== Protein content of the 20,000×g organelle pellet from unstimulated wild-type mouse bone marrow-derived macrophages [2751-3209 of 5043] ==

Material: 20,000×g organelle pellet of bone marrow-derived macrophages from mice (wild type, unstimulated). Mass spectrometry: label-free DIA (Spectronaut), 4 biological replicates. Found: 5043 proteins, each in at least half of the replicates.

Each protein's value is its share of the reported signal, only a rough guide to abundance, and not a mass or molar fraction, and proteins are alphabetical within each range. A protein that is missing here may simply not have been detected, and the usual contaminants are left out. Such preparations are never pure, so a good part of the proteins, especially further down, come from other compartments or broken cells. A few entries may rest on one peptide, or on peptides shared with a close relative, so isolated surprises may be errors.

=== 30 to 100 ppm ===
ATP-binding cassette sub-family G member 1 (Abcg1); Acyl-CoA-binding domain-containing protein 5 (Acbd5); Arf-GAP with GTPase, ANK repeat and PH domain-containing protein 3 (Agap3); Anillin (Anln); ADP-ribosylation factor GTPase-activating protein 1 (Arfgap1); Activating signal cointegrator 1 complex subunit 3 (Ascc3); Autophagy-related protein 2 homolog A (Atg2a); Phospholipid-transporting ATPase 11C (Atp11c); Endoplasmic reticulum transmembrane helix translocase (Atp13a1); Lipid droplet-regulating VLDL assembly factor AUP1 (Aup1); BET1 homolog (Bet1); Biogenesis of lysosome-related organelles complex 1 subunit 1 (Bloc1s1); Biogenesis of lysosome-related organelles complex 1 subunit 3 (Bloc1s3); PAT complex subunit CCDC47 (Ccdc47); Hematopoietic progenitor cell antigen CD34 (Cd34); Cdc42 effector protein 4 (Cdc42ep4); Cyclin-dependent kinase 4 (Cdk4); Cilia- and flagella-associated protein 20 (Cfap20); Bifunctional coenzyme A synthase (Coasy); Conserved oligomeric Golgi complex subunit 2 (Cog2); COMM domain-containing protein 6 (Commd6); Cytokine receptor-like factor 3 (Crlf3); C-terminal-binding protein 2 (Ctbp2); CXXC motif containing zinc binding protein (Czib); Deoxycytidine kinase (Dck); DDRGK domain-containing protein 1 (Ddrgk1); Dynein axonemal assembly factor 10 (Dnaaf10); DnaJ homolog subfamily B member 6 (Dnajb6); Eukaryotic translation elongation factor 1 epsilon-1 (Eef1e1).
ELKS/Rab6-interacting/CAST family member 1 (Erc1); Extended synaptotagmin-2 (Esyt2); Exosome complex component RRP41 (Exosc4); N-acetylgalactosaminyltransferase 7 (Galnt7); Guanylate-binding protein 5 (Gbp5); Growth hormone-inducible transmembrane protein (Ghitm); General transcription factor IIF subunit 1 (Gtf2f1); General transcription factor IIF subunit 2 (Gtf2f2); Protein deacetylase HDAC6 (Hdac6); Hepatoma-derived growth factor (Hdgf); 3-hydroxyisobutyrate dehydrogenase, mitochondrial (Hibadh); Protein HIDE1 (Hide1); Heterogeneous nuclear ribonucleoprotein L-like (Hnrnpll); Isoamyl acetate-hydrolyzing esterase 1 homolog (Iah1); NF-kappa-B essential modulator (Ikbkg); Interferon regulatory factor 8 (Irf8); BTB/POZ domain-containing adapter for CUL3-mediated RhoA degradation protein 3 (Kctd10); Dolichyl-diphosphooligosaccharide--protein glycosyltransferase subunit KCP2 (Krtcap2); U6 snRNA-associated Sm-like protein LSm8 (Lsm8); Epididymis-specific alpha-mannosidase (Man2b2); Alpha-mannosidase 2C1 (Man2c1); NADP-dependent malic enzyme (Me1); Mediator of RNA polymerase II transcription subunit 30 (Med30); Major facilitator superfamily domain-containing protein 10 (Mfsd10); MIF4G domain-containing protein (Mif4gd); MAP kinase-interacting serine/threonine-protein kinase 1 (Mknk1); Large ribosomal subunit protein mL62 (Mrpl58); Small ribosomal subunit protein bS16m (Mrps16); Nuclear autoantigenic sperm protein (Nasp).
Nuclear distribution protein nudE homolog 1 (Nde1); NADH dehydrogenase [ubiquinone] 1 alpha subcomplex subunit 2 (Ndufa2); NADH dehydrogenase [ubiquinone] iron-sulfur protein 2, mitochondrial (Ndufs2); NADH dehydrogenase [ubiquinone] iron-sulfur protein 7, mitochondrial (Ndufs7); NADH dehydrogenase [ubiquinone] flavoprotein 1, mitochondrial (Ndufv1); 60S ribosomal export protein NMD3 (Nmd3); Nardilysin (Nrdc); FMR1-interacting protein NUFIP2 (Nufip2); Nuclear pore complex protein Nup133 (Nup133); Protein O-GlcNAcase (Oga); Oxysterol-binding protein 1 (Osbp); Serine/threonine-protein kinase PAK 1 (Pak1); 4'-phosphopantetheine phosphatase (Pank4); Serine/threonine-protein kinase pim-1 (Pim1); Putative phospholipase B-like 2 (Plbd2); Pleckstrin homology domain-containing family F member 2 (Plekhf2); Protein O-glucosyltransferase 2 (Poglut2); DNA polymerase delta catalytic subunit (Pold1); Serine/threonine-protein phosphatase 6 catalytic subunit (Ppp6c); Endothelial protein C receptor (Procr); Pumilio homolog 1 (Pum1); Uncharacterized protein KIAA0930 homolog (Q3UE31); Transmembrane protein C16orf54 homolog (Q8C708); Serine/threonine-protein kinase RIO3 (Riok3); E3 ubiquitin-protein ligase RNF14 (Rnf14); Receptor-transporting protein 4 (Rtp4); Spliceosome associated factor 3, U4/U6 recycling protein (Sart3); Translocation protein SEC62 (Sec62); Septin-10 (Septin10).
Sideroflexin-3 (Sfxn3); Mitochondrial dicarboxylate carrier (Slc25a10); SWI/SNF-related matrix-associated actin-dependent regulator of chromatin subfamily A member 4 (Smarca4); Sorbitol dehydrogenase (Sord); Nuclear autoantigen Sp-100 (Sp100); Spectrin beta chain, erythrocytic (Sptb); SRSF protein kinase 1 (Srpk1); Serine/arginine repetitive matrix protein 2 (Srrm2); Signal transducer and activator of transcription 5A (Stat5a); Syntaxin-6 (Stx6); Pre-mRNA-splicing factor SYF2 (Syf2); TBC1 domain family member 8B (Tbc1d8b); Transmembrane protein 230 (Tmem230); Tripeptidyl-peptidase 1 (Tpp1); E3 ubiquitin-protein ligase Trim36 (Trim36); Tubulin alpha-1C chain (Tuba1c); Ubiquitin-conjugating enzyme E2 G2 (Ube2g2); Ubiquitin-conjugating enzyme E2 H (Ube2h); Ubiquitin/ISG15-conjugating enzyme E2 L6 (Ube2l6); Ubiquitin-conjugating enzyme E2 R2 (Ube2r2); V-type immunoglobulin domain-containing suppressor of T-cell activation (Vsir); WD repeat-containing protein 11 (Wdr11); Protein YIPF5 (Yipf5).

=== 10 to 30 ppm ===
Bile salt export pump (Abcb11); ATP-binding cassette sub-family B member 6 (Abcb6); ATP-binding cassette sub-family C member 5 (Abcc5); ATP-binding cassette sub-family D member 3 (Abcd3); Broad substrate specificity ATP-binding cassette transporter ABCG2 (Abcg2); Putative protein-lysine deacylase ABHD14B (Abhd14b); (Lyso)-N-acylphosphatidylethanolamine lipase (Abhd4); Tyrosine-protein kinase ABL1 (Abl1); Short/branched chain specific acyl-CoA dehydrogenase, mitochondrial (Acadsb); Acyl-coenzyme A thioesterase 13 (Acot13); Lysosomal acid phosphatase (Acp2); Activin receptor type-1 (Acvr1); Arf-GAP with dual PH domain-containing protein 2 (Adap2); Arf-GAP with GTPase, ANK repeat and PH domain-containing protein 1 (Agap1); Apoptosis-inducing factor 1, mitochondrial (Aifm1); GTP:AMP phosphotransferase AK3, mitochondrial (Ak3); A-kinase anchor protein 10, mitochondrial (Akap10); Aldo-keto reductase family 1 member C13 (Akr1c13); RAC-alpha serine/threonine-protein kinase (Akt1); N-acetylglucosamine-6-phosphate deacetylase (Amdhd2); Anaphase-promoting complex subunit 1 (Anapc1); Anaphase-promoting complex subunit 4 (Anapc4); Apoptotic protease-activating factor 1 (Apaf1); Acylamino-acid-releasing enzyme (Apeh); Apolipoprotein E (Apoe); MICOS complex subunit Mic26 (Apoo); Brefeldin A-inhibited guanine nucleotide-exchange protein 1 (Arfgef1); Rho GTPase-activating protein 31 (Arhgap31); E3 ubiquitin-protein ligase ARIH2 (Arih2).
ADP-ribosylation factor-like protein 15 (Arl15); ADP-ribosylation factor-like protein 3 (Arl3); ADP-ribosylation factor-like protein 4C (Arl4c); Phospholipid-transporting ATPase IH (Atp11a); Attractin (Atrn); Aurora kinase A (Aurka); B-cell lymphoma/leukemia 10 (Bcl10); BolA-like protein 1 (Bola1); Calcitonin gene-related peptide type 1 receptor (Calcrl); Calcium homeostasis modulator protein 6 (Calhm6); Calcium/calmodulin-dependent protein kinase type 1D (Camk1d); Caveolin-1 (Cav1); Carbonyl reductase [NADPH] 3 (Cbr3); Cell cycle and apoptosis regulator protein 2 (Ccar2); Coiled-coil domain-containing protein 43 (Ccdc43); Coiled-coil domain-containing protein 9 (Ccdc9); G2/mitotic-specific cyclin-B1 (Ccnb1); CD109 antigen (Cd109); CD276 antigen (Cd276); H-2 class II histocompatibility antigen gamma chain (Cd74); CD81 antigen (Cd81); Cell division cycle protein 16 homolog (Cdc16); Ubiquitin-conjugating enzyme E2 R1 (Cdc34); Cdc42 effector protein 2 (Cdc42ep2); Chromodomain-helicase-DNA-binding protein 4 (Chd4); Cytosolic iron-sulfur assembly component 2A (Ciao2a); Chemokine-like factor (Cklf); ATP-dependent Clp protease proteolytic subunit, mitochondrial (Clpp); CKLF-like MARVEL transmembrane domain-containing protein 4 (Cmtm4).
Cap-specific mRNA (nucleoside-2'-O-)-methyltransferase 1 (Cmtr1); CCR4-NOT transcription complex subunit 9 (Cnot9); Conserved oligomeric Golgi complex subunit 8 (Cog8); COMM domain-containing protein 9 (Commd9); Cytochrome c oxidase assembly protein COX20, mitochondrial (Cox20); Adapter molecule crk (Crk); Casein kinase II subunit alpha' (Csnk2a2); Cysteine and glycine-rich protein 2 (Csrp2); CWF19-like protein 1 (Cwf19l1); CX3C chemokine receptor 1 (Cx3cr1); C-X-C motif chemokine 16 (Cxcl16); NADH-cytochrome b5 reductase 1 (Cyb5r1); Dolichyl-diphosphooligosaccharide--protein glycosyltransferase subunit DAD1 (Dad1); Dynactin subunit 5 (Dctn5); Triacylglycerol hydrolase DDHD2 (Ddhd2); D-dopachrome decarboxylase (Ddt); 2,4-dienoyl-CoA reductase [(3E)-enoyl-CoA-producing], mitochondrial (Decr1); Protein DEK (Dek); Desumoylating isopeptidase 1 (Desi1); D-glutamate cyclase, mitochondrial (Dglucy); Delta(24)-sterol reductase (Dhcr24); Dehydrogenase/reductase SDR family member 7B (Dhrs7b); ATP-dependent RNA helicase DHX30 (Dhx30); Exosome complex exonuclease RRP44 (Dis3); DnaJ homolog subfamily A member 3, mitochondrial (Dnaja3); Dedicator of cytokinesis protein 4 (Dock4); Diphthine methyl ester synthase (Dph5); Protein C-mannosyl-transferase DPY19L1 (Dpy19l1); Protein dpy-30 homolog (Dpy30).
Desmoplakin (Dsp); Protein ecdysoneless homolog (Ecd); Enoyl-CoA hydratase, mitochondrial (Echs1); Enhancer of mRNA-decapping protein 3 (Edc3); Elongation factor-like GTPase 1 (Efl1); Eukaryotic initiation factor 4A-II (Eif4a2); Eukaryotic translation initiation factor 4 gamma 3 (Eif4g3); Elongator complex protein 4 (Elp4); Echinoderm microtubule-associated protein-like 2 (Eml2); ERO1-like protein beta (Ero1b); Exosome complex component MTR3 (Exosc6); Acyl-CoA (8-3)-desaturase (Fads1); Acyl-CoA 6-desaturase (Fads2); Protein FAM3C (Fam3c); Protein FAM50A (Fam50a); Leucine repeat adapter protein 25 (Fam89b); Protein FAM98A (Fam98a); F-box and leucine-rich protein 22 (Fbxl22); L-fucose kinase (Fcsk); Polyphosphoinositide phosphatase (Fig4); Peptidyl-prolyl cis-trans isomerase FKBP8 (Fkbp8); Fibronectin type III domain-containing protein 3B (Fndc3b); Protein FRG1 (Frg1); Ferric-chelate reductase 1 (FRRS1); GA-binding protein alpha chain (Gabpa); N-acetylgalactosamine kinase (Galk2); Glutamine amidotransferase-like class 1 domain-containing protein 3, mitochondrial (Gatd3); GTP cyclohydrolase 1 (Gch1); Glutamate--cysteine ligase catalytic subunit (Gclc).
Gem-associated protein 5 (Gemin5); Guided entry of tail-anchored proteins factor 1 (Get1); GDP-L-fucose synthase (Gfus); Glucose-induced degradation protein 8 homolog (Gid8); Beta-galactosidase (Glb1); Golgi phosphoprotein 3 (Golph3); Glycerol-3-phosphate dehydrogenase 1-like protein (Gpd1l); Glutathione peroxidase 1 (Gpx1); Glyoxylate reductase/hydroxypyruvate reductase (Grhpr); G protein-coupled receptor kinase 5 (Grk5); Glutamate-rich WD repeat-containing protein 1 (Grwd1); GTP-binding protein 4 (Gtpbp4); H-2 class II histocompatibility antigen, A beta chain (H2-Ab1); Histone H2B type 3-B (H2bc26/H2bu2); Polyamine deacetylase HDAC10 (Hdac10); 3'-5' exoribonuclease HELZ2 (Helz2); Protein HGH1 homolog (Hgh1); Porphobilinogen deaminase (Hmbs); High mobility group protein HMGI-C (Hmga2); Hydroxymethylglutaryl-CoA lyase, mitochondrial (Hmgcl); Heterogeneous nuclear ribonucleoprotein A0 (Hnrnpa0); Heterogeneous nuclear ribonucleoprotein U-like protein 1 (Hnrnpul1); Isocitrate dehydrogenase [NAD] subunit gamma 1, mitochondrial (Idh3g); Immediate early response 3-interacting protein 1 (Ier3ip1); Interferon-induced 35 kDa protein homolog (Ifi35); Immunoglobulin superfamily member 8 (Igsf8); Interferon-inducible GTPase 1 (Iigp1); 2-hydroxyacyl-CoA lyase 2 (Ilvbl); Inositol polyphosphate 1-phosphatase (Inpp1).
Interferon regulatory factor 2-binding protein 2 (Irf2bp2); Kinesin-like protein KIF13A (Kif13a); Kinesin-like protein KIF3A (Kif3a); KIF-binding protein (Kifbp); Serine beta-lactamase-like protein LACTB, mitochondrial (Lactb); Low-density lipoprotein receptor (Ldlr); LIM domain-containing protein 1 (Limd1); Endoplasmic reticulum junction formation protein lunapark (Lnpk); Volume-regulated anion channel subunit LRRC8C (Lrrc8c); Protein LSM12 (Lsm12); Luc7-like protein 3 (Luc7l3); Serine/threonine-protein kinase greatwall (Mastl); Mitochondrial antiviral-signaling protein (Mavs); Maternal embryonic leucine zipper kinase (Melk); eEF1A lysine and N-terminal methyltransferase (Mettl13); MICOS complex subunit MIC13 (Micos13); Mixed lineage kinase domain-like protein (Mlkl); Max-like protein X (Mlx); MOB kinase activator 3A (Mob3a); Molybdenum cofactor sulfurase (Mocos); Putative helicase MOV-10 (Mov10); Mitochondrial pyruvate carrier 1 (Mpc1); Large ribosomal subunit protein uL18m (Mrpl18); Metastasis-associated protein MTA2 (Mta2); Myotubularin-related protein 10 (Mtmr10); Exosome RNA helicase MTR4 (Mtrex); Unconventional myosin-Ib (Myo1b); Arylamine N-acetyltransferase 2 (Nat2); Nuclear cap-binding protein subunit 1 (Ncbp1).
Neurochondrin (Ncdn); Kinetochore protein NDC80 homolog (Ndc80); NADH dehydrogenase [ubiquinone] 1 alpha subcomplex subunit 10, mitochondrial (Ndufa10); NADH dehydrogenase [ubiquinone] 1 alpha subcomplex subunit 3 (Ndufa3); NADH dehydrogenase [ubiquinone] 1 alpha subcomplex subunit 8 (Ndufa8); NADH dehydrogenase [ubiquinone] 1 beta subcomplex subunit 6 (Ndufb6); NADH dehydrogenase [ubiquinone] 1 subunit C2 (Ndufc2); Adaptin ear-binding coat-associated protein 1 (Necap1); Negative elongation factor E (Nelfe); Ribosome quality control complex subunit NEMF (Nemf); Sialidase-1 (Neu1); NFATC2-interacting protein (Nfatc2ip); Nuclear factor NF-kappa-B p105 subunit (Nfkb1); Ninjurin-1 (Ninj1); NF-kappa-B inhibitor-interacting Ras-like protein 2 (Nkiras2); Puromycin-sensitive aminopeptidase (Npepps); Ribosyldihydronicotinamide dehydrogenase [quinone] (Nqo2); Glucocorticoid receptor (Nr3c1); Cytosolic 5'-nucleotidase 3A (Nt5c3a); Nuclear ubiquitous casein and cyclin-dependent kinase substrate 1 (Nucks1); NudC domain-containing protein 3 (Nudcd3); Nucleoporin Nup43 (Nup43); Protein OS-9 (Os9); Oxysterol-binding protein-related protein 11 (Osbpl11); Oxysterol-binding protein-related protein 3 (Osbpl3); tRNA N6-adenosine threonylcarbamoyltransferase (Osgep); Oxidation resistance protein 1 (Oxr1); Serine/threonine-protein kinase PAK 4 (Pak4); Pannexin-1 (Panx1).
Protein mono-ADP-ribosyltransferase PARP10 (Parp10); Phosphatidylcholine transfer protein (Pctp); 2',5'-phosphodiesterase 12 (Pde12); PDZ and LIM domain protein 4 (Pdlim4); 3-phosphoinositide-dependent protein kinase 1 (Pdpk1); Pescadillo homolog (Pes1); Peroxisomal membrane protein PEX14 (Pex14); Profilin-3 (Pfn3); Phosphoacetylglucosamine mutase (Pgm3); GPI-anchor transamidase component PIGT (Pigt); PIH1 domain-containing protein 1 (Pih1d1); Phosphatidylinositol 4-phosphate 3-kinase C2 domain-containing subunit alpha (Pik3c2a); Phosphatidylinositol transfer protein beta isoform (Pitpnb); Serine/threonine-protein kinase N2 (Pkn2); Bifunctional polynucleotide phosphatase/kinase (Pnkp); DNA-directed RNA polymerase II subunit RPB2 (Polr2b); DNA-directed RNA polymerase II subunit RPB3 (Polr2c); DNA-directed RNA polymerase II subunit RPB7 (Polr2g); DNA-directed RNA polymerases I, II, and III subunit RPABC3 (Polr2h); Inositol hexakisphosphate and diphosphoinositol-pentakisphosphate kinase 2 (Ppip5k2); PRA1 family protein 2 (Praf2); Protein regulator of cytokinesis 1 (Prc1); Guanine nucleotide-exchange factor SEC12 (Preb); Interferon-inducible double-stranded RNA-dependent protein kinase activator A (Prkra); Protein prune homolog 2 (Prune2); Prostamide/prostaglandin F synthase (Prxl2b); Presenilin-2 (Psen2); Proteasome subunit beta type-9 (Psmb9); Phosphoserine phosphatase (Psph).
Prostacyclin receptor (Ptgir); Prostaglandin G/H synthase 1 (Ptgs1); Prostaglandin G/H synthase 2 (Ptgs2); Poly(U)-binding-splicing factor PUF60 (Puf60); Pyrroline-5-carboxylate reductase 2 (Pycr2); Rab11 family-interacting protein 5 (Rab11fip5); Ras-related protein Rab-13 (Rab13); Ras-related protein Rab-34 (Rab34); Rab5 GDP/GTP exchange factor (Rabgef1); RNA-binding protein 12 (Rbm12); Pre-mRNA-splicing factor RBM22 (Rbm22); Recombining binding protein suppressor of hairless (Rbpj); Transcription factor RelB (Relb); Replication factor C subunit 2 (Rfc2); Regulator of G-protein signaling 12 (Rgs12); RILP-like protein 2 (Rilpl2); Receptor-interacting serine/threonine-protein kinase 2 (Ripk2); E3 ubiquitin-protein ligase RNF126 (Rnf126); RNA-binding protein with serine-rich domain 1 (Rnps1); Ribosomal L1 domain-containing protein 1 (Rsl1d1); RUN and FYVE domain-containing protein 2 (Rufy2); Sphingosine 1-phosphate receptor 2 (S1pr2); Sterile alpha motif domain-containing protein 9-like (Samd9l); N-terminal kinase-like protein (Scyl1); Succinate dehydrogenase cytochrome b560 subunit, mitochondrial (Sdhc); Protein transport protein Sec16A (Sec16a); Protein sel-1 homolog 1 (Sel1l); Splicing factor 1 (Sf1); Splicing factor 3A subunit 3 (Sf3a3).
Serine/threonine-protein kinase Sgk3 (Sgk3); SH3KBP1-binding protein 1 (Shkbp1); Protein SHQ1 homolog (Shq1); Solute carrier family 12 member 9 (Slc12a9); Sulfate transporter (Slc26a2); High affinity copper uptake protein 1 (Slc31a1); SWI/SNF-related matrix-associated actin-dependent regulator of chromatin subfamily A member 5 (Smarca5); Nonsense-mediated mRNA decay factor SMG8 (Smg8); WD40 repeat-containing protein SMU1 (Smu1); U5 small nuclear ribonucleoprotein 200 kDa helicase (Snrnp200); U2 small nuclear ribonucleoprotein A' (Snrpa1); Sorting nexin-10 (Snx10); Sorting nexin-20 (Snx20); Sterol O-acyltransferase 1 (Soat1); Protein SON (Son); Sperm-associated antigen 5 (Spag5); Spartin (Spart); Spermatogenesis-associated protein 16 (Spata16); Transcription factor PU.1 (Spi1); SPRY domain-containing protein 7 (Spryd7); SLIT-ROBO Rho GTPase-activating protein 3 (Srgap3); Signal recognition particle receptor subunit alpha (Srpra); Serrate RNA effector molecule homolog (Srrt); Single-stranded DNA-binding protein, mitochondrial (Ssbp1); Succinate--CoA ligase [ADP/GDP-forming] subunit alpha, mitochondrial (Suclg1); Formylglycine-generating enzyme (Sumf1); FACT complex subunit SPT16 (Supt16h); Sushi domain-containing protein 6 (Susd6); Synapse-associated protein 1 (Syap1).
TRAF family member-associated NF-kappa-B activator (Tank); Tectonin beta-propeller repeat-containing protein 1 (Tecpr1); Telomere length regulation protein TEL2 homolog (Telo2); Dimethyladenosine transferase 1, mitochondrial (Tfb1m); Thimet oligopeptidase (Thop1); Mitochondrial import inner membrane translocase subunit TIM44 (Timm44); Mitochondrial import inner membrane translocase subunit Tim9 (Timm9); Thymidine kinase, cytosolic (Tk1); Toll-like receptor 8 (Tlr8); Transmembrane 9 superfamily member 3 (Tm9sf3); Transmembrane emp24 domain-containing protein 4 (Tmed4); Transmembrane protein 106B (Tmem106b); Trimeric intracellular cation channel type B (Tmem38b); Transmembrane protein 41B (Tmem41b); Thioredoxin-related transmembrane protein 4 (Tmx4); Mitochondrial import receptor subunit TOM40 homolog (Tomm40); Mitochondrial import receptor subunit TOM5 homolog (Tomm5); Mitochondrial import receptor subunit TOM70 (Tomm70); DNA topoisomerase 1 (Top1); Two pore calcium channel protein 1 (Tpcn1); TNF receptor-associated factor 1 (Traf1); Trafficking protein particle complex subunit 2 (Trappc2); Tripartite motif-containing protein 16 (Trim16); tRNA-splicing endonuclease subunit Sen34 (Tsen34); Tetratricopeptide repeat protein 7A (Ttc7a); Alpha-tocopherol transfer protein-like (Ttpal); Tubulin beta-2B chain (Tubb2b); Thioredoxin domain-containing protein 5 (Txndc5); Thioredoxin-interacting protein (Txnip).
TYRO protein tyrosine kinase-binding protein (Tyrobp); NEDD8-activating enzyme E1 catalytic subunit (Uba3); Ubiquitin-like modifier-activating enzyme 5 (Uba5); Ubiquitin conjugation factor E4 A (Ube4a); Ubiquitin conjugation factor E4 B (Ube4b); Ubiquitin-like protein 7 (Ubl7); Uridine-cytidine kinase 1 (Uck1); Ufm1-specific protease 2 (Ufsp2); U3 small nucleolar RNA-associated protein 15 homolog (Utp15); Guanine nucleotide exchange factor VAV3 (Vav3); Spermatogenesis-defective protein 39 homolog (Vipas39); Vitamin K epoxide reductase complex subunit 1-like protein 1 (Vkorc1l1); Vacuole membrane protein 1 (Vmp1); Intermembrane lipid transfer protein VPS13B (Vps13b); Vacuolar protein sorting-associated protein 37C (Vps37c); Vacuolar protein sorting-associated protein 41 homolog (Vps41); Vacuolar protein sorting-associated protein 45 (Vps45); Vacuolar protein sorting-associated protein 8 homolog (Vps8); Serine/threonine-protein kinase VRK2 (Vrk2); WASH complex subunit 2 (Washc2); WASH complex subunit 3 (Washc3); WD repeat-containing protein 18 (Wdr18); WD repeat-containing protein 41 (Wdr41); WD repeat domain phosphoinositide-interacting protein 4 (Wdr45); 5'-3' exoribonuclease 2 (Xrn2); Protein YIPF3 (Yipf3); YTH domain-containing family protein 2 (Ythdf2); Transcriptional repressor protein YY1 (Yy1); BUB3-interacting and GLEBS motif-containing protein ZNF207 (Znf207).
Zinc finger ZZ-type and EF-hand domain-containing protein 1 (Zzef1).